**PE 36:2**

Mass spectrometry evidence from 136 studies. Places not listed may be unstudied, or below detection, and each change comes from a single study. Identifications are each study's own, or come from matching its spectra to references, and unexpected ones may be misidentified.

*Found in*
blood plasma (Homo sapiens)	21 studies
liver (Mus musculus)	12 studies
blood plasma (Mus musculus)	7 studies
blood serum (Homo sapiens)	6 studies
blood serum (Mus musculus)	5 studies
blood plasma (Rattus norvegicus)	4 studies
head (Drosophila melanogaster)	3 studies
cecal contents (Mus musculus)	3 studies
retina (Mus musculus)	3 studies
sciatic nerve (Mus musculus)	3 studies
HEK293 cells (Homo sapiens)	2 studies
Huh-7 Lok cells (Homo sapiens)	2 studies
liver (Homo sapiens)	2 studies
feces (Homo sapiens)	2 studies
iPSC-derived microglia (Homo sapiens)	2 studies
feces (Mus musculus)	2 studies
kidney (Mus musculus)	2 studies
skeletal muscle (Mus musculus)	2 studies
cerebral cortex (Mus musculus)	2 studies
brain (Mus musculus)	2 studies
right ventricle (Ovis aries)	2 studies
colon (Rattus norvegicus)	2 studies
cultured cells (Trypanosoma brucei brucei)	2 studies
eggs (Aedes albopictus)	1 study
bulb (Allium sativum)	1 study
shoot (Arabidopsis thaliana)	1 study
seed (Arabidopsis thaliana)	1 study
leaf (Arabidopsis thaliana)	1 study
root (Arabidopsis thaliana)	1 study
uterine flush (Bos taurus)	1 study
follicular fluid (Bos taurus)	1 study
duodenum (Canis lupus familiaris)	1 study
blood plasma (Canis lupus familiaris)	1 study
skeletal muscle (Danio rerio)	1 study
larva (Danio rerio)	1 study
fruit (Fragaria x ananassa)	1 study
whole body (Haemonchus contortus)	1 study
MDA-MB-468 cells (Homo sapiens)	1 study
urine (Homo sapiens)	1 study
kidney (Homo sapiens)	1 study
bronchoalveolar lavage fluid (Homo sapiens)	1 study
white adipose tissue (Homo sapiens)	1 study
Huh7 cells (Homo sapiens)	1 study
subcutaneous adipose tissue (Homo sapiens)	1 study
GSC 8-11 cells (Homo sapiens)	1 study
pancreatic cyst fluid (Homo sapiens)	1 study
skeletal muscle (Homo sapiens)	1 study
muscle (Homo sapiens)	1 study
K562 cells (Homo sapiens)	1 study
BT-549 cells (Homo sapiens)	1 study
cerebrospinal fluid (Homo sapiens)	1 study
22Rv1 cells (Homo sapiens)	1 study
BE(1)N cells (Homo sapiens)	1 study
BE(2) cells (Homo sapiens)	1 study
CHLA-122 cells (Homo sapiens)	1 study
CHLA-136 cells (Homo sapiens)	1 study
CHLA-15 cells (Homo sapiens)	1 study
CHLA-20 cells (Homo sapiens)	1 study
COG-N-144 cells (Homo sapiens)	1 study
COG-N-145 cells (Homo sapiens)	1 study
hepatocytes (Homo sapiens)	1 study
HCT116 cells (Homo sapiens)	1 study
umbilical cord blood plasma (Homo sapiens)	1 study
cord blood plasma (Homo sapiens)	1 study
HOG cells (Homo sapiens)	1 study
brain organoids (Homo sapiens)	1 study
HEK293T cells (Homo sapiens)	1 study
neutrophils (Homo sapiens)	1 study
thyroid (Homo sapiens)	1 study
hippocampus (Homo sapiens)	1 study
frontal cortex (Homo sapiens)	1 study
microglia (Homo sapiens)	1 study
A549 cells (Homo sapiens)	1 study
leaf (Lactuca sativa)	1 study
fruit (Malus domestica)	1 study
juvenile whole animal (Metacarcinus magister)	1 study
small intestine (Mus musculus)	1 study
white adipose tissue (Mus musculus)	1 study
embryonic fibroblasts (Mus musculus)	1 study
embryonic stem cells (Mus musculus)	1 study
induced pluripotent stem cells (Mus musculus)	1 study
intestine (Mus musculus)	1 study
proximal small intestine (Mus musculus)	1 study
distal small intestine (Mus musculus)	1 study
peritoneal macrophages (Mus musculus)	1 study
bone marrow-derived macrophages (Mus musculus)	1 study
dorsal root ganglion (Mus musculus)	1 study
macrophages (Mus musculus)	1 study
epididymal adipose tissue (Mus musculus)	1 study
cecum (Mus musculus)	1 study
cecum (Mus musculus with Bacteroides thetaiotaomicron)	1 study
RAW264.7 cells (Mus musculus)	1 study
entorhinal cortex (Mus musculus)	1 study
primary visual cortex (Mus musculus)	1 study
cortical neurons (Mus musculus)	1 study
activated B cells (Mus musculus)	1 study
CH12 cells (Mus musculus)	1 study
lung airways (Mus musculus)	1 study
blood serum (Mus musculus with Toxoplasma gondii)	1 study
heart (Mus musculus)	1 study
spinal cord (Mus musculus)	1 study
lung (Mus musculus)	1 study
mPDAC1 cells (Mus musculus)	1 study
pancreatic tumor cancer cells (Mus musculus)	1 study
pancreatic cancer cells (Mus musculus)	1 study
embryonic cerebral cortex (Mus musculus)	1 study
CD4+ T cells (Mus musculus)	1 study
portal vein plasma (Mus musculus)	1 study
microglia (Mus musculus)	1 study
cortex (Mus musculus)	1 study
leaf (Ocimum basilicum)	1 study
supraspinatus muscle (Rattus norvegicus)	1 study
distal colon (Rattus norvegicus)	1 study
intestinal neoplasm (Rattus norvegicus)	1 study
hippocampus (Rattus norvegicus)	1 study
cortex (Rattus norvegicus)	1 study
hypothalamus (Rattus norvegicus)	1 study
gastrocnemius muscle (Rattus norvegicus)	1 study
skeletal muscle (vastus lateralis) (Rattus norvegicus)	1 study
heart (Rattus norvegicus)	1 study
kidney (Rattus norvegicus)	1 study
adrenal gland (Rattus norvegicus)	1 study
spleen (Rattus norvegicus)	1 study
ovary (Rattus norvegicus)	1 study
lung (Rattus norvegicus)	1 study
small intestine (Rattus norvegicus)	1 study
liver (Rattus norvegicus)	1 study
brown adipose tissue (Rattus norvegicus)	1 study
white adipose tissue (Rattus norvegicus)	1 study
vena cava (Rattus norvegicus)	1 study
cultured cells (Saccharomyces cerevisiae)	1 study
adult female worms (Schistosoma mansoni)	1 study
fruit (Solanum lycopersicum)	1 study
feces (microbial community with Homo sapiens)	1 study

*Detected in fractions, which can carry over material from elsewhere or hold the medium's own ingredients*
corpus luteum, lipid droplets (Bos taurus)	1 study
culture medium (Cricetulus griseus)	1 study
blood plasma, HDL (Homo sapiens)	1 study
HT-29 cells, culture medium (Homo sapiens)	1 study
Caco-2 cells, culture medium (Homo sapiens)	1 study
frontal cortex, extracellular vesicles (Homo sapiens)	1 study
RAW264.7 cells, dense microsomes (Mus musculus)	1 study
RAW264.7 cells, mitochondria (Mus musculus)	1 study
RAW264.7 cells, nucleus (Mus musculus)	1 study
RAW264.7 cells, plasma membrane (Mus musculus)	1 study
gastrocnemius muscle, mitochondria (Rattus norvegicus)	1 study

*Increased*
blood plasma of mice | db/db diabetic vs db/m control | 3× (n=5)
blood plasma of male C57BL/6 mice | high-fat diet vs control diet, at 16 weeks | 1.6× (n=10)
plasma of adult male Sprague-Dawley rats | chronic unpredictable mild stress vs unstressed control, both given saline | 1.8× (n=8)
blood plasma of healthy adults | 2 h vs 0 h after a control fat meal | 2.3× (n=20)
maternal blood plasma from pregnant women | delivery vs first trimester | 1.5× (n=56)
blood plasma of rats fed a low-fat control diet | after meal vs before meal, control low-fat diet | 2.1× (n=10)
blood plasma of rats fed a high-fat diet | after meal vs before meal, high-fat diet | 1.7× (n=10)
blood plasma of rats fed a high-fat diet vs blood plasma of rats fed a low-fat control diet | high-fat diet vs low-fat control diet, before meal | 2.4× (n=10)
blood plasma of rats fed a high-fat diet vs blood plasma of rats fed a low-fat control diet | high-fat diet vs low-fat control diet, after meal | 1.7× (n=10)
blood plasma of Ldlr-/- mice fed a high-fat diet enriched in trans unsaturated fatty acids | myriocin vs no myriocin, both on trans-unsaturated high-fat diet | 2.2× (n=10)
serum of adult mice | TgLC vs TgL mice after tamoxifen, both fasted | 2.3× (n=4)
serum of 250-day-old female mice | high fat diet vs control diet, in Chchd10 S55L mutant mice | 3.2× (n=6)
cecal contents of C57BL/6J mice | high-fat diet (placebo water) vs chow diet | 2.2× (n=3)
liver of adult male C57BL/6JRcc mice | high-fat diet vs control diet after lactation, control diet from mother and during lactation | 1.9× (n=3)
microdissected lung airways of adult female BALB/c mice | house dust mite sensitization vs saline, filtered air | 1.7× (n=8)
KrasG12D; Trp53-null mouse pancreatic ductal adenocarcinoma cells (mPDAC1) cultured in RPMI-1640 | lipid-depleted vs lipid-replete serum, in RPMI | 2.7× (n=3)

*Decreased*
serum of adult mice | fasted vs fed in TgL mice after tamoxifen | 2.3× (n=4)
feces of adult male C57BL/6 mice | Altered Schaedler flora colonization vs germ-free | 4× (n=6)
feces of adult male C57BL/6 mice | specific pathogen free microbiota vs germ-free | 3.5× (n=6)
feces of adult C57BL/6 mice | specific-pathogen-free microbiota vs germ-free | 2.8× (n=6)
human iPSC-derived microglia-like cells (iMG) | GBA1 knockout vs wild type | 2.4× (n=3)
human iPSC-derived microglia-like cells (iMG) | GBA1 E326K variant vs wild type | 2× (n=3)
human MDA-MB-468 breast cancer cells | 370 µM homocysteine for 48 h vs 100 µM methionine at 0 h | 1.5× (n=4)
spinal cord of Plp1-iCKO-Myrf mice | Cre-positive (Myrf loss) vs Cre-negative, 12 weeks after tamoxifen | 2.4× (n=5)
spinal cord of Plp1-iCKO-Myrf mice | Cre-positive (Myrf loss) vs Cre-negative, 18 weeks after tamoxifen | 2× (n=8)

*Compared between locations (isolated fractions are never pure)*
Mus musculus | bone marrow-derived macrophages vs resident peritoneal macrophages | 4.6× lower (n=6)
Homo sapiens | cord blood vs first trimester maternal plasma | 3.9× lower (n=44)